# PBANKA_1410300 (M1-family alanyl aminopeptidase, putative) in Plasmodium berghei

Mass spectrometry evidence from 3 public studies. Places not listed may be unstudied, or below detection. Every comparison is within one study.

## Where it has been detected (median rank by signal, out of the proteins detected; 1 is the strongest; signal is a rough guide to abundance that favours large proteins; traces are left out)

zygotes — no. 26 of 1200 (1 study)
schizonts — no. 370 of 1800 (1 study)
salivary gland (Anopheles gambiae with Plasmodium berghei) — no. 1700 of 3000 (1 study)

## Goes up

salivary glands of adult female Anopheles gambiae mosquitoes | Plasmodium berghei infection vs uninfected | quantified only in P. berghei infected (n=3)